## Jon44E Jonah 44E, isoform A in Drosophila melanogaster [Q7JX43]

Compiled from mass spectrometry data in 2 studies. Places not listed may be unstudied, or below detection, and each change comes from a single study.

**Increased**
heterozygous dilp1 mutation vs mtDNA mutator alone — whole third instar Drosophila melanogaster larvae — 3.9× (n=4)
heterozygous tim14 mutation vs mtDNA mutator alone — whole third instar Drosophila melanogaster larvae — 2.8× (n=4)

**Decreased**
P. entomophila infection (6 h) vs uninfected — dissected guts of adult male Drosophila melanogaster — 3.9× (n=5)
P. entomophila infection (16 h) vs uninfected — dissected guts of adult male Drosophila melanogaster — 22× (n=5)
P. entomophila infection (16 h) vs uninfected — dissected guts of adult female Drosophila melanogaster — 21× (n=5)